Title: Middle-dose deoxynivalenol versus vehicle in human HepaRG liver cells: proteome

Differentiated human HepaRG hepatocyte-like cells were treated for 24 hours with a middle dose of deoxynivalenol or with DMSO vehicle. Deoxynivalenol is a Fusarium trichothecene that inhibits ribosomal protein synthesis and triggers ribotoxic stress and inflammatory signalling.

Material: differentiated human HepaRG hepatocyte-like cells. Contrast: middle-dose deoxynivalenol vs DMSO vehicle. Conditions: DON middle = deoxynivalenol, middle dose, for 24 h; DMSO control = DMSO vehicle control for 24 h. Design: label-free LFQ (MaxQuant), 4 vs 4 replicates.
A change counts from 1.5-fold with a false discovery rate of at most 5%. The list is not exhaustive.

Of 1973 proteins compared, 45 were higher and 70 lower in “DON middle” than in “DMSO control”.

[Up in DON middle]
Histone H3.1 (H3C1/H3-4): 8.5x, 4/4 agree; Histone H4 (H4C1): 8.2x, 4/4 agree; Histone H2A type 1-C (H2AC6/H2AC25/H2AC4): 5x, 4/4 agree; Histone H2B type 1-L (H2BC13/H2BC14/H2BC15/…): 3.7x, 4/4 agree; Histone H2A type 1-J (H2AC14/H2AC12/H2AJ/…): 3.6x, 4/4 agree; Histone H2A.V (H2AZ2/H2AZ1): 2.9x, 4/4 agree; RNA-binding motif protein, X chromosome (RBMX): 2.6x, 4/4 agree; Histone H2B type 2-E (H2BC21/H2BC3/H2BC17/…): 2.6x, 3/3 agree; Lactadherin (MFGE8): 2.4x, 4/4 agree; Glutathione reductase, mitochondrial (GSR): 2.3x, 4/4 agree; Heterogeneous nuclear ribonucleoproteins C1/C2 (HNRNPC): 2.2x, 4/4 agree; Cytochrome c oxidase subunit 6A1, mitochondrial (COX6A1): 2.2x, 4/4 agree; ELAV-like protein 1 (ELAVL1): 2.1x, 4/4 agree; Plasminogen activator inhibitor 1 (SERPINE1): 2.1x, 4/4 agree; Glycogenin-1 (GYG1): 2x, 4/4 agree; Prelamin-A/C (LMNA): 1.9x, 4/4 agree.
Serine protease HTRA1 (HTRA1): 1.9x, 4/4 agree; Myoferlin (MYOF): 1.9x, 4/4 agree; Protein S100-A8 (S100A8): 1.9x, 4/4 agree; Annexin A3 (ANXA3): 1.8x, 4/4 agree; Tropomyosin alpha-1 chain (TPM1): 1.8x, 4/4 agree; CD59 glycoprotein (CD59): 1.8x, 4/4 agree; Lipase maturation factor 2 (LMF2): 1.8x, 4/4 agree; Protein S100-A9 (S100A9): 1.8x, 4/4 agree; Glutathione hydrolase 5 proenzyme (GGT5): 1.8x, 4/4 agree; Coronin-1C (CORO1C): 1.7x, 4/4 agree; Guanine nucleotide-binding protein G(I)/G(S)/G(O) subunit gamma-12 (GNG12): 1.7x, 4/4 agree; Bone marrow stromal antigen 2 (BST2): 1.7x, 4/4 agree; Glutathione S-transferase 3, mitochondrial (MGST3): 1.7x, 4/4 agree; BAG family molecular chaperone regulator 3 (BAG3): 1.6x, 4/4 agree; Protein S100-A16 (S100A16): 1.6x, 4/4 agree; Cytochrome b-c1 complex subunit 9 (UQCR10): 1.6x, 2/2 agree.
Mitochondrial import receptor subunit TOM5 homolog (TOMM5): 1.6x, 4/4 agree; Aldehyde dehydrogenase, dimeric NADP-preferring (ALDH3A1): 1.6x, 4/4 agree; Amine oxidase [flavin-containing] A (MAOA): 1.6x, 4/4 agree; Neprilysin (MME): 1.6x, 4/4 agree; Cytochrome c oxidase subunit 7A2, mitochondrial (COX7A2): 1.5x, 4/4 agree; Annexin A1 (ANXA1): 1.5x, 4/4 agree; Glycogen [starch] synthase, muscle (GYS1): 1.5x, 4/4 agree; Ras-related protein R-Ras (RRAS): 1.5x, 4/4 agree; NHP2-like protein 1 (SNU13): 1.5x, 4/4 agree; Importin subunit alpha-4 (KPNA3): 1.5x, 4/4 agree; Plasma membrane calcium-transporting ATPase 4 (ATP2B4): 1.5x, 4/4 agree; Catechol O-methyltransferase domain-containing protein 1 (COMTD1): 1.5x, 4/4 agree.

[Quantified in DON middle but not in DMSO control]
Intercellular adhesion molecule 1 (ICAM1): 4/4 replicates.

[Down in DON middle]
Serotransferrin (TF): 24x, 4/4 agree; Fibrinogen beta chain (FGB): 14x, 2/2 agree; Alpha-1-antitrypsin (SERPINA1): 13x, 4/4 agree; Albumin (ALB): 12x, 4/4 agree; Fibrinogen alpha chain (FGA): 4.5x, 4/4 agree; Apolipoprotein E (APOE): 3.9x, 4/4 agree; Retinol-binding protein 4 (RBP4): 3.6x, 4/4 agree; Glycine N-methyltransferase (GNMT): 3.6x, 4/4 agree; Retrotransposon-derived protein PEG10 (PEG10): 3.2x, 4/4 agree; All-trans-retinol dehydrogenase [NAD(+)] ADH4 (ADH4): 3x, 4/4 agree; Arginase-1 (ARG1): 2.9x, 4/4 agree; Fatty acid-binding protein, liver (FABP1): 2.8x, 4/4 agree; Haptoglobin (HP): 2.8x, 4/4 agree; Cytochrome P450 2C9 (CYP2C9): 2.7x, 4/4 agree; Complement C4-B (C4B/C4A): 2.4x, 3/3 agree; Sulfotransferase 2A1 (SULT2A1): 2.4x, 4/4 agree; Fructose-bisphosphate aldolase B (ALDOB): 2.4x, 4/4 agree; Signal recognition particle 14 kDa protein (SRP14): 2.3x, 4/4 agree; Carboxypeptidase D (CPD): 2.3x, 4/4 agree; Cytochrome P450 3A4 (CYP3A4): 2.3x, 4/4 agree; Dihydrolipoyllysine-residue succinyltransferase component of 2-oxoglutarate dehydrogenase complex, mitochondrial (DLST): 2.2x, 4/4 agree; Cytochrome P450 2C8 (CYP2C8): 2.2x, 4/4 agree; Carbamoyl-phosphate synthase [ammonia], mitochondrial (CPS1): 2.2x, 4/4 agree; Glutathione S-transferase Mu 1 (GSTM1): 2.1x, 4/4 agree; Cytochrome P450 3A5 (CYP3A5): 2.1x, 4/4 agree; Apolipoprotein C-III (APOC3): 2x, 4/4 agree; Bifunctional 3'-phosphoadenosine 5'-phosphosulfate synthase 1 (PAPSS1): 2x, 4/4 agree; Hydroxymethylglutaryl-CoA synthase, mitochondrial (HMGCS2): 2x, 4/4 agree; Flavin-containing monooxygenase 5 (FMO5): 2x, 4/4 agree; N-acetylglucosamine-6-sulfatase (GNS): 2x, 3/3 agree.
Alcohol dehydrogenase 6 (ADH6): 2x, 4/4 agree; START domain-containing protein 10 (STARD10): 1.9x, 4/4 agree; Large ribosomal subunit protein eL38 (RPL38): 1.9x, 4/4 agree; Pyruvate kinase PKLR (PKLR): 1.9x, 4/4 agree; Protein OS-9 (OS9): 1.8x, 3/3 agree; Signal recognition particle 9 kDa protein (SRP9): 1.8x, 2/2 agree; D-beta-hydroxybutyrate dehydrogenase, mitochondrial (BDH1): 1.8x, 2/2 agree; Acyl-coenzyme A synthetase ACSM2B, mitochondrial (ACSM2B): 1.8x, 4/4 agree; Cytochrome P450 4F2 (CYP4F2): 1.8x, 4/4 agree; Serum amyloid A-1 protein (SAA1/SAA2): 1.8x, 3/3 agree; Fibrinogen gamma chain (FGG): 1.7x, 4/4 agree; Glutamine synthetase (GLUL): 1.7x, 4/4 agree; Glycine amidinotransferase, mitochondrial (GATM): 1.7x, 4/4 agree; Ribosome-binding protein 1 (RRBP1): 1.7x, 4/4 agree; 17-beta-hydroxysteroid dehydrogenase type 6 (HSD17B6): 1.7x, 4/4 agree; Aspartate aminotransferase, mitochondrial (GOT2): 1.7x, 4/4 agree; Large ribosomal subunit protein bL17m (MRPL17): 1.6x, 4/4 agree; Peroxisomal sarcosine oxidase (PIPOX): 1.6x, 4/4 agree; E3 ubiquitin/ISG15 ligase TRIM25 (TRIM25): 1.6x, 4/4 agree; Glycine N-acyltransferase (GLYAT): 1.6x, 4/4 agree; High mobility group protein B2 (HMGB2): 1.6x, 4/4 agree; Sterol carrier protein 2 (SCP2): 1.6x, 4/4 agree; Acyl-coenzyme A synthetase ACSM2A, mitochondrial (ACSM2A): 1.6x, 4/4 agree; Ethanolamine kinase 2 (ETNK2): 1.6x, 3/3 agree; Protein transport protein Sec23B (SEC23B): 1.6x, 3/3 agree; Alanine--glyoxylate aminotransferase (AGXT): 1.6x, 4/4 agree; G-rich sequence factor 1 (GRSF1): 1.6x, 4/4 agree; E3 ubiquitin-protein ligase CHIP (STUB1): 1.5x, 4/4 agree; Thiosulfate:glutathione sulfurtransferase (TSTD1): 1.5x, 4/4 agree; S-adenosylmethionine synthase isoform type-1 (MAT1A): 1.5x, 4/4 agree.
Pyrroline-5-carboxylate reductase 2 (PYCR2): 1.5x, 3/3 agree; Large ribosomal subunit protein uL14m (MRPL14): 1.5x, 4/4 agree; Triosephosphate isomerase (TPI1): 1.5x, 4/4 agree; UDP-glucose 4-epimerase (GALE): 1.5x, 4/4 agree; Isopentenyl-diphosphate Delta-isomerase 1 (IDI1): 1.5x, 4/4 agree; Protein sel-1 homolog 1 (SEL1L): 1.5x, 3/3 agree; D-3-phosphoglycerate dehydrogenase (PHGDH): 1.5x, 4/4 agree; Cytochrome c (CYCS): 1.5x, 4/4 agree; Alcohol dehydrogenase 1C (ADH1C): 1.5x, 4/4 agree.

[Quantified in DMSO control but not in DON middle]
Alpha-1-acid glycoprotein 1 (ORM1): 4/4 replicates.

Core histones rise strongly, together with inflammatory and stress markers such as S100A8, S100A9 and SERPINE1. ICAM1 is detected only after treatment. On the other side, secreted plasma proteins fall, along with liver-specific metabolic enzymes including CPS1, arginase-1, glycine N-methyltransferase, FABP1 and several cytochromes P450, pointing to a loss of differentiated hepatocyte function.